**Homo sapiens SIRPB1 Signal-regulatory protein beta-1 [O00241]**

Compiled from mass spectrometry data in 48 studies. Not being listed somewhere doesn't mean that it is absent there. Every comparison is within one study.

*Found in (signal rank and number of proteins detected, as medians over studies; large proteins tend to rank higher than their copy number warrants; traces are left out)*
- urine: #310 of 1300 (10 studies, middle half 250 to 420)
- motor cortex: #560 of 3000 (1 study)
- cerebrospinal fluid: #570 of 1500 (2 studies, 320 to 810)
- blood neutrophils: #1700 of 3900 (8 studies, middle half 1400 to 2000)
- neutrophils: #1600 of 2900 (5 studies, 1400 to 1900)
- iPSC-derived macrophages: #3200 of 9100 (1 study)
- AML cells: #2900 of 6600 (1 study)
- OCI-AML2 cells: #2900 of 5200 (2 studies, 2200 to 3600)
- OCI-AML3 cells: #3400 of 6000 (1 study)
- monocyte-derived macrophages: #3200 of 5100 (2 studies, 3000 to 3400)
- peripheral blood mononuclear cells: #3700 of 6600 (1 study)
- brain: #3600 of 6300 (1 study)
- NB4 cells: #3300 of 4900 (2 studies, 2500 to 4100)
- THP-1 cells: #3900 of 6600 (2 studies, 3100 to 4600)
- pelvis: #3700 of 5400 (1 study)
- BT-549 cells: #4200 of 7000 (1 study)
- dermal fibroblasts: #3900 of 5900 (1 study)
- leukemic stem/progenitor cells: #5000 of 7800 (1 study)
- mobilized peripheral blood CD34+ cells: #5300 of 8300 (1 study)

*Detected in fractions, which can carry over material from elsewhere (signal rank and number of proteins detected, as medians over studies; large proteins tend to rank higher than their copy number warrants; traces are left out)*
- middle frontal gyrus, membranes: #83 of 1700 (1 study)
- THP-1 cells, cell surface: #94 of 540 (1 study)
- monocytes, cell surface: #120 of 500 (1 study)

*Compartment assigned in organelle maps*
- plasma membrane: THP-1 cells

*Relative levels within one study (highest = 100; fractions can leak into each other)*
- EBV B lymphoblastoid cells cell surface 100
- THP-1 cells 100, OCI-AML3 cells 80, OCI-AML2 cells 68, NB4 cells 47, down to U-937 cells 19

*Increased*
- 7 days storage vs immediate processing, citrate tube, in large extracellular vesicles isolated from blood plasma of healthy adults: quantified only in Citrate 7 d (n=3)
- palbociclib alone (enlarged) vs palbociclib plus Torin1 for 6 days, in human RPE1 cells arrested in G1 with palbociclib: 1.5× (n=3)
- enlarged cells vs contact-inhibited cells, both in palbociclib for 6 days, in human RPE1 cells arrested in G1 with palbociclib: 2.5× (n=3)
- 2 days after wounding vs 1 day after wounding, in full-thickness skin biopsies from leg wounds of healthy older adults: 1.4× (n=14)
- Crohn's disease vs healthy controls, in urine of human adults: 1.7× (n=50)

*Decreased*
- doxycycline-induced EWSR1-FLI1 knockdown vs untreated, in human A673 Ewing sarcoma cells with doxycycline-inducible EWSR1-FLI1 shRNA: 3× (n=3)
- doxycycline-induced EWSR1-FLI1 knockdown vs untreated, in human EW-1 Ewing sarcoma cells with doxycycline-inducible EWSR1-FLI1 shRNA: 2.2× (n=3)
- doxycycline-induced EWSR1-ERG knockdown vs untreated, in human EW-3 Ewing sarcoma cells with doxycycline-inducible EWSR1-ERG shRNA: 1.7× (n=3)
- CKD stage 5 vs healthy controls, in urine of adult people: 12× (n=6)
- CKD stage 5 vs CKD stage 1, in urine of adult people: 7.1× (n=9)
- recipients 4 weeks after transplantation vs donors before transplantation, in urine of people in living kidney transplantation: 1.7× (n=23)

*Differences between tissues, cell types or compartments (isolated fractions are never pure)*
- RS4;11 B-ALL cells vs EBV B lymphoblastoid cells, in Homo sapiens cell surface: quantified only in EBV B cells (n=3)